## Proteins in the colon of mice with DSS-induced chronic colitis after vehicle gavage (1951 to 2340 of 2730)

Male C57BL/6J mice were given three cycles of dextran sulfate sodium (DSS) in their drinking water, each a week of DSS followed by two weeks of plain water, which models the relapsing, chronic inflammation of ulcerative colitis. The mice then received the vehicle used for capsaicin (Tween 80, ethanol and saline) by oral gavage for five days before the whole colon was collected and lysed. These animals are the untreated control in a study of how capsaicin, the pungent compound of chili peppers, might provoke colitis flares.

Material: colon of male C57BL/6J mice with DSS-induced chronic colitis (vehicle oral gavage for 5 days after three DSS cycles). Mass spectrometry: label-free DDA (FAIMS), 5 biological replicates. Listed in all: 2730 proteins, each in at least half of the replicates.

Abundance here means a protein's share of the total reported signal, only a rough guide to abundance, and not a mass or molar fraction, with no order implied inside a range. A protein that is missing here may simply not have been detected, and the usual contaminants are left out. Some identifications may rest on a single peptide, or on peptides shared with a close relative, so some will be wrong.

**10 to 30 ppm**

| gene name | protein name |
| --- | --- |
| Abcd3 | ATP-binding cassette sub-family D member 3 |
| Acin1 | Apoptotic chromatin condensation inducer in the nucleus |
| Acsl3 | Fatty acid CoA ligase Acsl3 |
| Actr10 | Actin-related protein 10 |
| Ada | Adenosine deaminase |
| Adpgk | ADP-dependent glucokinase |
| Agfg1 | Arf-GAP domain and FG repeat-containing protein 1 |
| Aip | AH receptor-interacting protein |
| Akr1c21 | Aldo-keto reductase family 1 member C21 |
| Akt1 | RAC-alpha serine/threonine-protein kinase |
| Aldh1a7 | Aldehyde dehydrogenase, cytosolic 1 |
| Aldh5a1 | Succinate-semialdehyde dehydrogenase, mitochondrial |
| Ampd3 | AMP deaminase 3 |
| Ang4 | Angiogenin-4 |
| Ank3 | Ankyrin-3 |
| Ap1g2 | AP-1 complex subunit gamma-like 2 |
| Ap3b1 | AP-3 complex subunit beta-1 |
| Ap3d1 | AP-3 complex subunit delta-1 |
| Ap3m1 | AP-3 complex subunit mu-1 |
| Apip | Methylthioribulose-1-phosphate dehydratase |
| Arhgef1 | Rho guanine nucleotide exchange factor 1 |
| Arl2 | ADP-ribosylation factor-like protein 2 |
| Arl6ip1 | ADP-ribosylation factor-like protein 6-interacting protein 1 |
| Arpc1a | Actin-related protein 2/3 complex subunit 1A |
| Aspn | Asporin |
| Asrgl1 | Isoaspartyl peptidase/L-asparaginase |
| Atp6v1g1 | V-type proton ATPase subunit G 1 |
| Atp8b1 | Phospholipid-transporting ATPase IC |
| Atxn2l | Ataxin-2-like protein |
| Aup1 | Lipid droplet-regulating VLDL assembly factor AUP1 |
| Bag6 | Large proline-rich protein BAG6 |
| Bax | Apoptosis regulator BAX |
| Bcl2l14 | Apoptosis facilitator Bcl-2-like protein 14 |
| Bles03 | UPF0696 protein C11orf68 homolog |
| Brox | BRO1 domain-containing protein BROX |
| Bspry | B box and SPRY domain-containing protein |
| Ca8 | Carbonic anhydrase-related protein |
| Camk1d | Calcium/calmodulin-dependent protein kinase type 1D |
| Cbx1 | Chromobox protein homolog 1 |
| Cbx3 | Chromobox protein homolog 3 |
| Cc2d1b | Coiled-coil and C2 domain-containing protein 1B |
| Ccar1 | Cell division cycle and apoptosis regulator protein 1 |
| Ccdc25 | Coiled-coil domain-containing protein 25 |
| Cd109 | CD109 antigen |
| Cd68 | Macrosialin |
| Cd81 | CD81 antigen |
| Cdh13 | Cadherin-13 |
| Cdkn1b | Cyclin-dependent kinase inhibitor 1B |
| Cds2 | Phosphatidate cytidylyltransferase 2 |
| Ces2a | Pyrethroid hydrolase Ces2a |
| Cfdp1 | Craniofacial development protein 1 |
| Cgref1 | Cell growth regulator with EF hand domain protein 1 |
| Chil3 | Chitinase-like protein 3 |
| Clip2 | CAP-Gly domain-containing linker protein 2 |
| Cnot9 | CCR4-NOT transcription complex subunit 9 |
| Cnp | 2',3'-cyclic-nucleotide 3'-phosphodiesterase |
| Coasy | Bifunctional coenzyme A synthase |
| Cog1 | Conserved oligomeric Golgi complex subunit 1 |
| Cog2 | Conserved oligomeric Golgi complex subunit 2 |
| Cog4 | Conserved oligomeric Golgi complex subunit 4 |
| Col1a1 | Collagen alpha-1(I) chain |
| Commd10 | COMM domain-containing protein 10 |
| Commd2 | COMM domain-containing protein 2 |
| Commd7 | COMM domain-containing protein 7 |
| Cops7a | COP9 signalosome complex subunit 7a |
| Copz2 | Coatomer subunit zeta-2 |
| Cpped1 | Serine/threonine-protein phosphatase CPPED1 |
| Crabp1 | Cellular retinoic acid-binding protein 1 |
| Crip1 | Cysteine-rich protein 1 |
| Cryz | Quinone oxidoreductase |
| Cstf2 | Cleavage stimulation factor subunit 2 |
| Ctbp2 | C-terminal-binding protein 2 |
| Ctse | Cathepsin E |
| Cul2 | Cullin-2 |
| Cul3 | Cullin-3 |
| Cybc1 | Cytochrome b-245 chaperone 1 |
| Cyp4f14 | Leukotriene-B4 omega-hydroxylase 3 |
| Cystm1 | Cysteine-rich and transmembrane domain-containing protein 1 |
| D17h6s53e | Uncharacterized protein C6orf47 homolog |
| Dap3 | Small ribosomal subunit protein mS29 |
| Dcakd | Dephospho-CoA kinase domain-containing protein |
| Dctn4 | Dynactin subunit 4 |
| Dhfr | Dihydrofolate reductase |
| Dhrs1 | Dehydrogenase/reductase SDR family member 1 |
| Dhx58 | ATP-dependent RNA helicase DHX58 |
| Dlg1 | Disks large homolog 1 |
| Dock7 | Dedicator of cytokinesis protein 7 |
| Dpp7 | Dipeptidyl peptidase 2 |
| Dysf | Dysferlin |
| Edc4 | Enhancer of mRNA-decapping protein 4 |
| Eef1a2 | Elongation factor 1-alpha 2 |
| Eef1e1 | Eukaryotic translation elongation factor 1 epsilon-1 |
| Efnb2 | Ephrin-B2 |
| Ehd3 | EH domain-containing protein 3 |
| Eif1 | Eukaryotic translation initiation factor 1 |
| Eif2b1 | Translation initiation factor eIF2B subunit alpha |
| Emc6 | ER membrane protein complex subunit 6 |
| Emc7 | Endoplasmic reticulum membrane protein complex subunit 7 |
| Emilin1 | EMILIN-1 |
| Enah | Protein enabled homolog |
| Eno2 | Gamma-enolase |
| Epb41l1 | Band 4.1-like protein 1 |
| Erbin | Erbin |
| Esrp1 | Epithelial splicing regulatory protein 1 |
| Evl | Ena/VASP-like protein |
| Fam114a1 | Protein Noxp20 |
| Fam20b | Glycosaminoglycan xylosylkinase |
| Fbn1 | Fibrillin-1 |
| Fcgr2 | Low affinity immunoglobulin gamma Fc region receptor II |
| Fdx1 | Adrenodoxin, mitochondrial |
| Fech | Ferrochelatase, mitochondrial |
| Fermt1 | Fermitin family homolog 1 |
| Fkbp11 | Peptidyl-prolyl cis-trans isomerase FKBP11 |
| Fkbp8 | Peptidyl-prolyl cis-trans isomerase FKBP8 |
| Flii | Protein flightless-1 homolog |
| Flot2 | Flotillin-2 |
| Fn3krp | Ketosamine-3-kinase |
| Fnbp1 | Formin-binding protein 1 |
| Ftl1 | Ferritin light chain 1 |
| Fut8 | Alpha-(1,6)-fucosyltransferase |
| Gaa | Lysosomal alpha-glucosidase |
| Galm | Galactose mutarotase |
| Gap43 | Neuromodulin |
| Gapvd1 | GTPase-activating protein and VPS9 domain-containing protein 1 |
| Gca | Grancalcin |
| Gfm1 | Elongation factor G, mitochondrial |
| Ggh | Gamma-glutamyl hydrolase |
| Ggt5 | Glutathione hydrolase 5 proenzyme |
| Gna13 | Guanine nucleotide-binding protein subunit alpha-13 |
| Gnai3 | Guanine nucleotide-binding protein G(i) subunit alpha-3 |
| Golph3 | Golgi phosphoprotein 3 |
| Gosr2 | Golgi SNAP receptor complex member 2 |
| Gpaa1 | GPI-anchor transamidase component GPAA1 |
| Gpr107 | Protein GPR107 |
| Gripap1 | GRIP1-associated protein 1 |
| Gsdmc4 | Gasdermin-C4 |
| Gsdme | Gasdermin-E |
| Gucy1a1 | Guanylate cyclase soluble subunit alpha-1 |
| Gucy1b1 | Guanylate cyclase soluble subunit beta-1 |
| H1-0 | Histone H1.0 |
| H2-K1 | H-2 class I histocompatibility antigen, K-B alpha chain |
| Hacd3 | Very-long-chain (3R)-3-hydroxyacyl-CoA dehydratase 3 |
| Hdac1 | Histone deacetylase 1 |
| Hgs | Hepatocyte growth factor-regulated tyrosine kinase substrate |
| Hmbs | Porphobilinogen deaminase |
| Hmgb3 | High mobility group protein B3 |
| Hsbp1 | Heat shock factor-binding protein 1 |
| Hsd17b8 | (3R)-3-hydroxyacyl-CoA dehydrogenase |
| Hsdl2 | Hydroxysteroid dehydrogenase-like protein 2 |
| Hspa12a | Heat shock 70 kDa protein 12A |
| Hspb7 | Heat shock protein beta-7 |
| Htatip2 | Protein HTATIP2 |
| Icam1 | Intercellular adhesion molecule 1 |
| Ifit2 | Interferon-induced protein with tetratricopeptide repeats 2 |
| Ighm | Immunoglobulin heavy constant mu |
| Igkv5-48 | Immunoglobulin kappa variable 5-48 |
| Ilf2 | Interleukin enhancer-binding factor 2 |
| Impa2 | Inositol monophosphatase 2 |
| Inpp1 | Inositol polyphosphate 1-phosphatase |
| Ipo7 | Importin-7 |
| Ipo9 | Importin-9 |
| Irag1 | Inositol 1,4,5-triphosphate receptor associated 1 |
| Irf2bp2 | Interferon regulatory factor 2-binding protein 2 |
| Irf3 | Interferon regulatory factor 3 |
| Isyna1 | Inositol-3-phosphate synthase 1 |
| Itgam | Integrin alpha-M |
| Itih1 | Inter-alpha-trypsin inhibitor heavy chain H1 |
| Jagn1 | Protein jagunal homolog 1 |
| Kctd8 | BTB/POZ domain-containing protein KCTD8 |
| Khdrbs1 | KH domain-containing, RNA-binding, signal transduction-associated protein 1 |
| Kpna2 | Importin subunit alpha-1 |
| Larp1 | La-related protein 1 |
| Larp4 | La-related protein 4 |
| Lclat1 | Lysocardiolipin acyltransferase 1 |
| Lin7a | Protein lin-7 homolog A |
| Lin7c | Protein lin-7 homolog C |
| Llgl2 | LLGL scribble cell polarity complex component 2 |
| Lnpep | Leucyl-cystinyl aminopeptidase |
| Lrrc40 | Leucine-rich repeat-containing protein 40 |
| Lypd8 | Ly6/PLAUR domain-containing protein 8 |
| Man2a1 | Alpha-mannosidase 2 |
| Man2b1 | Lysosomal alpha-mannosidase |
| Map1b | Microtubule-associated protein 1B |
| Map1s | Microtubule-associated protein 1S |
| Map2k6 | Dual specificity mitogen-activated protein kinase kinase 6 |
| Mapk13 | Mitogen-activated protein kinase 13 |
| Mapk1ip1l | MAPK-interacting and spindle-stabilizing protein-like |
| Mboat7 | Membrane-bound acylglycerophosphatidylinositol O-acyltransferase MBOAT7 |
| Mcee | Methylmalonyl-CoA epimerase, mitochondrial |
| Mcm7 | DNA replication licensing factor MCM7 |
| Mecr | Enoyl-[acyl-carrier-protein] reductase, mitochondrial |
| Mindy1 | Ubiquitin carboxyl-terminal hydrolase MINDY-1 |
| Mmut | Methylmalonyl-CoA mutase, mitochondrial |
| Mpc1 | Mitochondrial pyruvate carrier 1 |
| Mreg | Melanoregulin |
| Mrpl13 | Large ribosomal subunit protein uL13m |
| Mrpl17 | Large ribosomal subunit protein bL17m |
| Mrpl3 | Large ribosomal subunit protein uL3m |
| Mrpl38 | Large ribosomal subunit protein mL38 |
| Mrpl4 | Large ribosomal subunit protein uL4m |
| Mrpl41 | Large ribosomal subunit protein mL41 |
| Mrpl53 | Large ribosomal subunit protein mL53 |
| Mrpl58 | Large ribosomal subunit protein mL62 |
| Mrpl9 | Large ribosomal subunit protein bL9m |
| Mrps11 | Small ribosomal subunit protein uS11m |
| Mrps2 | Small ribosomal subunit protein uS2m |
| Mrps22 | Small ribosomal subunit protein mS22 |
| Mrps27 | Small ribosomal subunit protein mS27 |
| Mrps31 | Small ribosomal subunit protein mS31 |
| Mrps33 | Small ribosomal subunit protein mS33 |
| Mrps7 | Small ribosomal subunit protein uS7m |
| Msrb3 | Methionine-R-sulfoxide reductase B3, mitochondrial |
| Mtor | Serine/threonine-protein kinase mTOR |
| Myo1d | Unconventional myosin-Id |
| Myo7b | Unconventional myosin-VIIb |
| Ncbp2 | Nuclear cap-binding protein subunit 2 |
| Nckap1 | Nck-associated protein 1 |
| Ndufa7 | NADH dehydrogenase [ubiquinone] 1 alpha subcomplex subunit 7 |
| Ndufb8 | NADH dehydrogenase [ubiquinone] 1 beta subcomplex subunit 8, mitochondrial |
| Necap2 | Adaptin ear-binding coat-associated protein 2 |
| Nek7 | Serine/threonine-protein kinase Nek7 |
| Nek9 | Serine/threonine-protein kinase Nek9 |
| Nfu1 | NFU1 iron-sulfur cluster scaffold homolog, mitochondrial |
| Nid2 | Nidogen-2 |
| Nipsnap2 | Protein NipSnap homolog 2 |
| Nit1 | Deaminated glutathione amidase |
| Nit2 | Omega-amidase NIT2 |
| Nmt1 | Glycylpeptide N-tetradecanoyltransferase 1 |
| Nolc1 | Nucleolar and coiled-body phosphoprotein 1 |
| Nos1 | Nitric oxide synthase 1 |
| Nploc4 | Nuclear protein localization protein 4 homolog |
| Nub1 | NEDD8 ultimate buster 1 |
| Nudt19 | Acyl-coenzyme A diphosphatase NUDT19 |
| Nudt21 | Cleavage and polyadenylation specificity factor subunit 5 |
| Nudt4 | Diphosphoinositol polyphosphate phosphohydrolase 2 |
| Nudt5 | ADP-sugar pyrophosphatase |
| Nup43 | Nucleoporin Nup43 |
| Nup93 | Nuclear pore complex protein Nup93 |
| Oasl1 | 2'-5'-oligoadenylate synthase-like protein 1 |
| Ogt | UDP-N-acetylglucosamine--peptide N-acetylglucosaminyltransferase 110 kDa subunit |
| Ormdl2 | ORM1-like protein 2 |
| P18528 | Ig heavy chain V region 6.96 |
| Pafah2 | Platelet-activating factor acetylhydrolase 2, cytoplasmic |
| Pak1 | Serine/threonine-protein kinase PAK 1 |
| Parp14 | Protein mono-ADP-ribosyltransferase PARP14 |
| Pcbd1 | Pterin-4-alpha-carbinolamine dehydratase |
| Pcyox1 | Prenylcysteine oxidase 1 |
| Pdia2 | Protein disulfide-isomerase A2 |
| Pdia5 | Protein disulfide-isomerase A5 |
| Pds5a | Sister chromatid cohesion protein PDS5 homolog A |
| Pea15 | Astrocytic phosphoprotein PEA-15 |
| Pfn2 | Profilin-2 |
| Pigu | GPI-anchor transamidase component PIGU |
| Plbd1 | Phospholipase B-like 1 |
| Plch1 | 1-phosphatidylinositol 4,5-bisphosphate phosphodiesterase eta-1 |
| Pld4 | 5'-3' exonuclease PLD4 |
| Plekha6 | Pleckstrin homology domain-containing family A member 6 |
| Plg | Plasminogen |
| Plvap | Plasmalemma vesicle-associated protein |
| Pmpca | Mitochondrial-processing peptidase subunit alpha |
| Poglut3 | Protein O-glucosyltransferase 3 |
| Ppcs | Phosphopantothenate--cysteine ligase |
| Ppm1f | Protein phosphatase 1F |
| Ppp1r14a | Protein phosphatase 1 regulatory subunit 14A |
| Ppp2r5a | Serine/threonine-protein phosphatase 2A 56 kDa regulatory subunit alpha isoform |
| Ppp4c | Serine/threonine-protein phosphatase 4 catalytic subunit |
| Ppp5c | Serine/threonine-protein phosphatase 5 |
| Prg2 | Bone marrow proteoglycan |
| Prkacb | cAMP-dependent protein kinase catalytic subunit beta |
| Prkca | Protein kinase C alpha type |
| Prkcb | Protein kinase C beta type |
| Prorsd1 | Prolyl-tRNA synthetase associated domain-containing protein 1 |
| Prrc2c | Protein PRRC2C |
| Psmd9 | 26S proteasome non-ATPase regulatory subunit 9 |
| Psmg1 | Proteasome assembly chaperone 1 |
| Ptges2 | Prostaglandin E synthase 2 |
| Ptgis | Prostacyclin synthase |
| Ptgr1 | Prostaglandin reductase 1 |
| Ptpn1 | Tyrosine-protein phosphatase non-receptor type 1 |
| Rab21 | Ras-related protein Rab-21 |
| Rab31 | Ras-related protein Rab-31 |
| Rab32 | Ras-related protein Rab-32 |
| Rab35 | Ras-related protein Rab-35 |
| Rab3gap2 | Rab3 GTPase-activating protein non-catalytic subunit |
| Rab5a | Ras-related protein Rab-5A |
| Rabac1 | Prenylated Rab acceptor protein 1 |
| Rabep2 | Rab GTPase-binding effector protein 2 |
| Rabgap1 | Rab GTPase-activating protein 1 |
| Ranbp2 | E3 SUMO-protein ligase RanBP2 |
| Raver1 | Ribonucleoprotein PTB-binding 1 |
| Rbpms | RNA-binding protein with multiple splicing |
| Rdx | Radixin |
| Reep6 | Receptor expression-enhancing protein 6 |
| Reg4 | Regenerating islet-derived protein 4 |
| Renbp | N-acylglucosamine 2-epimerase |
| Rhpn2 | Rhophilin-2 |
| Rmdn1 | Regulator of microtubule dynamics protein 1 |
| Rnaset2a | Ribonuclease T2-A |
| Rnmt | mRNA cap guanine-N(7) methyltransferase |
| Rragc | Ras-related GTP-binding protein C |
| Safb | Scaffold attachment factor B1 |
| Sar1a | Small COPII coat GTPase SAR1A |
| Sarnp | SAP domain-containing ribonucleoprotein |
| Sdf2l1 | Stromal cell-derived factor 2-like protein 1 |
| Sec11c | Signal peptidase complex catalytic subunit SEC11C |
| Sec24a | Protein transport protein Sec24A |
| Sec62 | Translocation protein SEC62 |
| Sec63 | Translocation protein SEC63 homolog |
| Sema4b | Semaphorin-4B |
| Sephs1 | Selenide, water dikinase 1 |
| Serpinf2 | Alpha-2-antiplasmin |
| Sf3a2 | Splicing factor 3A subunit 2 |
| Sf3b5 | Splicing factor 3B subunit 5 |
| Sh2d4a | SH2 domain-containing protein 4A |
| Sh3glb2 | Endophilin-B2 |
| Shtn1 | Shootin-1 |
| Slc26a3 | Chloride anion exchanger |
| Slc27a4 | Long-chain fatty acid transport protein 4 |
| Slc30a7 | Zinc transporter 7 |
| Slc35b2 | Adenosine 3'-phospho 5'-phosphosulfate transporter 1 |
| Slc44a1 | Choline transporter-like protein 1 |
| Slc4a2 | Anion exchange protein 2 |
| Slc6a14 | Sodium- and chloride-dependent neutral and basic amino acid transporter B(0+) |
| Slk | STE20-like serine/threonine-protein kinase |
| Smc2 | Structural maintenance of chromosomes protein 2 |
| Smyd5 | Protein-lysine N-trimethyltransferase SMYD5 |
| Snf8 | Vacuolar-sorting protein SNF8 |
| Snrpa | U1 small nuclear ribonucleoprotein A |
| Snrpa1 | U2 small nuclear ribonucleoprotein A' |
| Snrpc | U1 small nuclear ribonucleoprotein C |
| Snrpd2 | Small nuclear ribonucleoprotein Sm D2 |
| Snu13 | NHP2-like protein 1 |
| Snw1 | SNW domain-containing protein 1 |
| Sppl2a | Signal peptide peptidase-like 2A |
| Spryd4 | SPRY domain-containing protein 4 |
| Srp14 | Signal recognition particle 14 kDa protein |
| St3gal4 | CMP-N-acetylneuraminate-beta-galactosamide-alpha-2,3-sialyltransferase 4 |
| Strn | Striatin |
| Stt3b | Dolichyl-diphosphooligosaccharide--protein glycosyltransferase subunit STT3B |
| Stx4 | Syntaxin-4 |
| Stx5 | Syntaxin-5 |
| Stxbp2 | Syntaxin-binding protein 2 |
| Sugt1 | Protein SGT1 homolog |
| Suox | Sulfite oxidase, mitochondrial |
| Supt5h | Transcription elongation factor SPT5 |
| Syap1 | Synapse-associated protein 1 |
| Syk | Tyrosine-protein kinase SYK |
| Syn1 | Synapsin-1 |
| Tbcd | Tubulin-specific chaperone D |
| Tcaf2 | TRPM8 channel-associated factor 2 |
| Tial1 | Nucleolysin TIAR |
| Timm50 | Mitochondrial import inner membrane translocase subunit TIM50 |
| Tinagl1 | Tubulointerstitial nephritis antigen-like |
| Tjp1 | Tight junction protein 1 |
| Tkfc | Triokinase/FMN cyclase |
| Tmed3 | Transmembrane emp24 domain-containing protein 3 |
| Tmem119 | Transmembrane protein 119 |
| Tmem165 | Putative divalent cation/proton antiporter TMEM165 |
| Tmem167a | Protein kish-A |
| Tmem214 | Transmembrane protein 214 |
| Tmx2 | Thioredoxin-related transmembrane protein 2 |
| Tns3 | Tensin-3 |
| Tom1l1 | TOM1-like protein 1 |
| Tomm40 | Mitochondrial import receptor subunit TOM40 homolog |
| Trim31 | E3 ubiquitin-protein ligase TRIM31 |
| Trim56 | E3 ubiquitin-protein ligase TRIM56 |
| Triobp | TRIO and F-actin-binding protein |
| Tspan15 | Tetraspanin-15 |
| Tubg1 | Tubulin gamma-1 chain |
| Twf2 | Twinfilin-2 |
| Uba6 | Ubiquitin-like modifier-activating enzyme 6 |
| Ubap2l | Ubiquitin-associated protein 2-like |
| Ube2z | Ubiquitin-conjugating enzyme E2 Z |
| Uck2 | Uridine-cytidine kinase 2 |
| Ufd1 | Ubiquitin recognition factor in ER-associated degradation protein 1 |
| Ugt1a1 | UDP-glucuronosyltransferase 1A1 |
| Umps | Uridine 5'-monophosphate synthase |
| Usp47 | Ubiquitin carboxyl-terminal hydrolase 47 |
| Vac14 | Protein VAC14 homolog |
| Vamp8 | Vesicle-associated membrane protein 8 |
| Vdac3 | Non-selective voltage-gated ion channel VDAC3 |
| Vps13c | Intermembrane lipid transfer protein VPS13C |
| Vps35l | VPS35 endosomal protein-sorting factor-like |
| Vps4a | Vacuolar protein sorting-associated protein 4A |
| Vsig10 | V-set and immunoglobulin domain-containing protein 10 |
| Wbp2 | WW domain-binding protein 2 |
| Wdr77 | Methylosome protein WDR77 |
| Yipf4 | Protein YIPF4 |
| Zbtb8os | Protein archease |
| Zfr | Zinc finger RNA-binding protein |